== Chlorocebus sabaeus GIPC PDZ domain containing family member 1 (GIPC1) [A0A0D9R1Y8] ==

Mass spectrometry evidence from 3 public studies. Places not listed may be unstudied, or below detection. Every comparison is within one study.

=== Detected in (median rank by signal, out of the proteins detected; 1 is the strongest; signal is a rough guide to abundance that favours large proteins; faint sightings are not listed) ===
  COS-7 cells  #2000 of 7900 (1 study)
  Vero E6 cells  #1600 of 5100 (2 studies, 680 to 2600)
  Vero E6 cells (Chlorocebus sabaeus with Severe acute respiratory syndrome coronavirus 2)  #1700 of 5200 (2 studies, 1000 to 2400)